## LPAR1 – Lysophosphatidic acid receptor 1, Homo sapiens [Q92633]

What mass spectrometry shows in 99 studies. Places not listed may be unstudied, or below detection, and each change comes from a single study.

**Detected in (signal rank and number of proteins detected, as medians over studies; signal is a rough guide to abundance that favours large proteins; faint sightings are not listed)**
• IMR-90 cells | no. 760 of 7500 (1 study)
• temporal artery | no. 670 of 4200 (1 study)
• cultured adipocytes | no. 950 of 6000 (1 study)
• articular chondrocytes | no. 1800 of 7200 (1 study)
• thoracic aorta | no. 2200 of 6800 (1 study)
• occipital artery | no. 1800 of 4200 (1 study)
• mitral valve | no. 1500 of 3000 (1 study)
• skin | no. 1900 of 4200 (2 studies, 1700 to 2100)
• mesenchymal stem cells | no. 1500 of 2700 (1 study)
• SGBS preadipocytes | no. 1500 of 2600 (1 study)
• trigeminal ganglion | no. 1500 of 2300 (1 study)
• dermal fibroblasts | no. 2300 of 5700 (5 studies, 1900 to 3800)
• skeletal muscle myotubes | no. 1900 of 3400 (2 studies, 1600 to 2200)
• brown adipocytes | no. 1900 of 3100 (1 study)
• skin fibroblasts | no. 2300 of 4400 (5 studies, 1400 to 3300)
• adipocytes | no. 1900 of 3000 (1 study)
• placenta barrier model | no. 3100 of 7000 (1 study)
• midbrain organoids | no. 2900 of 6300 (1 study)
• MRC-5 cells | no. 3000 of 5900 (1 study)
• perirhinal cortex | no. 2700 of 4900 (1 study)
• aortic valve | no. 2400 of 3800 (1 study)
• MRC-5 cells (Homo sapiens with Simian adenovirus Y25 with Severe acute respiratory syndrome coronavirus 2) | no. 3100 of 5900 (1 study)
• CA1 region of hippocampus | no. 3000 of 5300 (1 study)
• brainstem | no. 2600 of 4000 (1 study)
• synovial fibroblasts | no. 3300 of 6000 (1 study)
• osteoblasts | no. 3600 of 7100 (1 study)
• BEAS-2B cells | no. 3200 of 5200 (2 studies, 1500 to 4900)
• pericytes | no. 3600 of 6500 (1 study)
• substantia nigra | no. 3200 of 5200 (1 study)
• fibroblasts | no. 3100 of 4700 (3 studies, 2600 to 4300)
• entorhinal cortex | no. 3200 of 4800 (1 study)
• pericytes (Homo sapiens with Human immunodeficiency virus 1 with Severe acute respiratory syndrome coronavirus 2) | no. 3900 of 6500 (1 study)
• hippocampus | no. 3600 of 5300 (1 study)
• breast | no. 4300 of 7300 (1 study)
• pericytes (Homo sapiens with Severe acute respiratory syndrome coronavirus 2) | no. 4100 of 6500 (1 study)
• head and neck squamous cell carcinoma tumor | no. 5000 of 9200 (1 study)
• TIG-3 cells | no. 4300 of 6700 (1 study)
• bone marrow mesenchymal stem cells | no. 4400 of 7100 (1 study)
• kidney | no. 4300 of 6400 (1 study)
• HFFF-TERT fibroblasts | no. 4500 of 7000 (1 study)
• mesangial cells | no. 4600 of 6800 (1 study)
• MDA-MB-231 cells | no. 4700 of 7300 (3 studies, 4400 to 4800)
• PC-3 cells | no. 5100 of 8300 (2 studies)
• hTERT RPE-1 cells | no. 5000 of 7800 (2 studies, 4200 to 5700)
• giant cell tumor of bone cells | no. 4800 of 7000 (1 study)
• osteosarcoma cells | no. 4800 of 7100 (1 study)
• valve interstitial cells | no. 5000 of 7600 (1 study)
• SH-SY5Y cells | no. 5000 of 7500 (1 study)
• hippocampal graft (Homo sapiens with Mus musculus) | no. 5100 of 7600 (1 study)
• glioblastoma | no. 5600 of 8300 (2 studies, 4200 to 7000)
• D283 Med cells | no. 6100 of 9600 (1 study)
• prefrontal cortex | no. 5800 of 8500 (1 study)
• SK-MEL-28 cells | no. 6600 of 11000 (1 study)
• HaCaT cells | no. 5800 of 8400 (1 study)

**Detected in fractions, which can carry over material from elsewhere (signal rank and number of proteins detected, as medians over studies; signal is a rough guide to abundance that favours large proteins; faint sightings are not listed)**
• pancreatic stellate cells, cell surface | no. 74 of 1800 (1 study)
• MRC-5 cells, membranes | no. 140 of 2800 (1 study)
• HFFF-TERT fibroblasts, cell surface | no. 180 of 1900 (2 studies)
• IMR-90 cells, soluble fraction | no. 670 of 7100 (1 study)
• MDA-MB-231 cells, extracellular vesicles | no. 410 of 1800 (1 study)
• myoblasts, membranes | no. 600 of 3000 (1 study)
• brain white matter, myelin | no. 1000 of 4600 (1 study)
• neuroblastoma xenograft, plasma membrane | no. 1100 of 4300 (1 study)
• IMR-90 cells, insoluble fraction | no. 1500 of 7300 (1 study)

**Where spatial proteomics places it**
• plasma membrane | MRC-5 cells, fibroblasts, HFFF2 cells, SGBS adipocytes

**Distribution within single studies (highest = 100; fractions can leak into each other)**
• pleura cancer cell lines 100, upper aerodigestive tract cancer cell lines 21, bone cancer cell lines 16, prostate cancer cell lines 10, down to breast cancer cell lines 5
• astrocytes membranes 100, GIN8 cells membranes 50, GIN31 cells membranes 37

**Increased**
• embryoid bodies differentiated from human H9 embryonic stem cells vs human H9 embryonic stem cells | embryoid body differentiation vs undifferentiated stem cells | 1.5× (n=3)
• human HFFF-TERT fibroblasts | MG132 (from 2 h after infection) vs no MG132, in vaccinia virus infection at 12 h | 1.5× (n=3)
• NP-40-soluble fraction of human IMR90 lung fibroblasts | replicative senescent vs proliferative | 1.5× (n=4)
• NP-40-soluble fraction of human IMR90 lung fibroblasts | replicative senescent vs proliferative, both ATP-supplemented | 1.6× (n=4)
• proliferative early-passage human IMR90 lung fibroblasts | serum starvation (0.01% FBS, 1 day) vs complete medium | 3× (n=3)
• human induced pluripotent stem cells differentiated into keratinocytes in culture | day 17 of differentiation vs day 0 | 2.6× (n=5)
• kidney organoids differentiated from human induced pluripotent stem cells | day 34 vs day 22 of differentiation | 2.1× (n=3)
• human PaTu-8902 pancreatic cancer cells | 500 nM brequinar (7 days) vs DMSO | 1.3× (n=3)
• human PC3 prostate cancer cells vs human RWPE-1 benign prostate epithelial cells | PC3 prostate cancer cells vs benign RWPE-1 cells, both in MEM | quantified only in PC3 (n=3)
• human SH-SY5Y neuroblastoma cells | differentiated vs undifferentiated, wild type | quantified only in Diff WT (n=3)
• post-mortem middle temporal lobe grey matter from human donors | early-onset Alzheimer's disease vs age-matched cognitively unimpaired younger controls | 1.9× (n=11)
• small extracellular vesicles from human triple-negative breast cancer cells | chloroquine vs untreated, both in MAP1LC3B knockout | 1.4× (n=2)

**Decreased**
• human A673 Ewing sarcoma cells with doxycycline-inducible EWSR1-FLI1 shRNA | doxycycline-induced EWSR1-FLI1 knockdown vs untreated | 2× (n=3)
• adrenal gland tissue from children | adrenocortical tumour vs normal adrenal tissue | 3.2× (n=32)
• surgically resected breast tissue from patients with triple-negative breast cancer | triple-negative breast tumor vs matched adjacent non-tumor tissue | 2× (n=9)
• laser-microdissected epithelial cells from human fallopian tube lesions and high-grade serous carcinoma | STIL vs FOXJ1-negative epithelium | 2.4× (n=8)
• human HEK293 wild-type cells | hypoxia (1% O2, 1 week) vs normoxia (21% O2) | quantified only in Normoxia (n=3)
• human HFFF-TERT fibroblasts, cell-surface glycoprotein enrichment | vaccinia virus infection (18 h) vs mock | 1.5× (n=2)
• proliferative early-passage human IMR90 lung fibroblasts | hydrogen peroxide (2 h, lysed 24 h later) vs untreated | 1.7× (n=3)
• human induced pluripotent stem cells 201B7 vs human dermal fibroblasts HDF1388 in culture | iPSC 201B7 vs parental dermal fibroblasts | quantified only in Fibroblasts (n=3)
• human JMSU1 bladder cancer cells | erdafitinib-resistant vs parental | 1.5× (n=3)
• human KGN granulosa tumor cells | PUM2 siRNA vs non-targeting siRNA | 2.4× (n=3)
• early-stage non-small cell lung cancer tumours | large cell neuroendocrine carcinoma vs adenocarcinoma | 1.9× (n=10)
• human MRC-5 lung fibroblast cells | baicalein vs control, both stimulated with TGF-β1 | 1.9× (n=3)
• primary human myotubes differentiated in culture from skeletal muscle myoblasts in serum-free medium | IGF1 supplementation vs none, day 3 of differentiation | 1.5× (n=4)
• primary human myotubes differentiated in culture from skeletal muscle myoblasts in serum-free medium | IGF1 supplementation vs none, day 5 of differentiation | 1.9× (n=4)
• primary human myotubes differentiated in culture from skeletal muscle myoblasts in serum-free medium | IGF1 supplementation vs none, day 7 of differentiation | 2× (n=4)
• primary human myotubes differentiated in culture from skeletal muscle myoblasts in serum-free medium | IGF1 supplementation vs none, day 9 of differentiation | 2.1× (n=4)
• primary human myotubes differentiated in culture from skeletal muscle myoblasts in serum-free medium | IGF1 supplementation vs none, day 10 of differentiation | 2.2× (n=4)
• human PC-3 prostate cancer cells | long-term zinc treatment vs untreated | 1.7× (n=3)
• in vitro differentiated human SGBS adipocytes | 10 µM TBBPS vs DMSO (4 days) | 1.9× (n=4)
• in vitro differentiated human SGBS adipocytes | 10 µM TCBPS vs DMSO (4 days) | 1.7× (n=4)
• in vitro differentiated human SGBS adipocytes | rosiglitazone vs DMSO (8 days) | 1.7× (n=3)
• in vitro differentiated human SGBS adipocytes | 10 µM TBBPS vs DMSO (8 days) | 1.9× (n=4)
• in vitro differentiated human SGBS adipocytes | 10 µM TCBPS vs DMSO (8 days) | 2.1× (n=4)
• full-thickness skin biopsies from leg wounds of healthy older adults | 2 days after wounding vs 1 day after wounding | 2.1× (n=14)
• full-thickness skin biopsies from leg wounds of healthy older adults | 7 days after wounding vs 1 day after wounding | 3.3× (n=14)

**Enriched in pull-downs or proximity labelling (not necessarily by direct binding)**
• cell surface of human 293T cells | biotinylated glycoproteins vs non-biotinylated background, TECPR2 mutant cells | quantified only in MUT surface (n=4)
• anti-myc pull-downs from human HEK293T cells | EMC1-myc (Bpa variants) pull-down vs empty vector control | 3.6× (n=4)
• streptavidin pull-downs from patient-derived glioblastoma culture U3047MG | endocytosed biotinylated capture vs control capture, hypoxia | 20× (n=3)

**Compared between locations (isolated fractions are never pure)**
• cortical brain tissue of healthy adult humans | isolated cerebral vessels vs bulk cortical tissue | 5× lower (n=4)
• serum-free conditioned medium of human MRC5 lung fibroblasts | extracellular vesicle fraction vs soluble factor fraction | 48× higher (n=5)

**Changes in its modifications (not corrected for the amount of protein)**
• S346 phosphorylation (Q92633): human cardiac myocytes (HCM) in culture | 10% serum (10 min) vs untreated | 9.6× lower (n=4)
• S346 phosphorylation (Q92633): differentiated human SGBS adipocytes at day 12 | 2 µM rosiglitazone vs solvent control | quantified only in solvent (n=4)
• S346 phosphorylation (Q92633): differentiated human SGBS adipocytes at day 12 vs human SGBS preadipocytes | differentiated adipocytes (solvent) vs preadipocytes | quantified only in solvent (n=4)
• S346 and/or S347 phosphorylation (Q92633): human 59M ovarian cancer cells | CT45 siRNA vs control siRNA, untreated | 2.2× higher (n=4)
• S347 phosphorylation (Q92633): human cardiac myocytes (HCM) in culture | 10% serum (10 min) vs untreated | 120× lower (n=4)
• S347 phosphorylation (Q92633): human OVCAR5 ovarian cancer cells | cisplatin for 24 h vs untreated, V5-CT45 cells | quantified only in CT45 cisplatin 24h (n=4)
• S347 phosphorylation (Q92633): differentiated human SGBS adipocytes at day 12 | 2 µM rosiglitazone vs solvent control | quantified only in solvent (n=4)
• S347 phosphorylation (Q92633): differentiated human SGBS adipocytes at day 12 vs human SGBS preadipocytes | differentiated adipocytes (solvent) vs preadipocytes | quantified only in solvent (n=4)
• S358 phosphorylation (Q92633): human RPE-1 retinal pigment epithelial cells | kinase-dead DYRK1A(K188R)-SFB vs wild-type DYRK1A-SFB overexpression | 1.4× lower (n=4)
• S358 phosphorylation (Q92633): differentiated human SGBS adipocytes at day 12 | 2 µM rosiglitazone vs solvent control | 9.3× lower (n=4)
• S358 phosphorylation (Q92633): differentiated human SGBS adipocytes at day 12 vs human SGBS preadipocytes | differentiated adipocytes (solvent) vs preadipocytes | quantified only in solvent (n=4)
• T338 and/or S341 phosphorylation (Q92633): differentiated human SGBS adipocytes at day 12 vs human SGBS preadipocytes | differentiated adipocytes (solvent) vs preadipocytes | quantified only in preadipocytes (n=4)
• T351 phosphorylation (Q92633): human cardiac myocytes (HCM) in culture | 10% serum (10 min) vs untreated | 28× lower (n=4)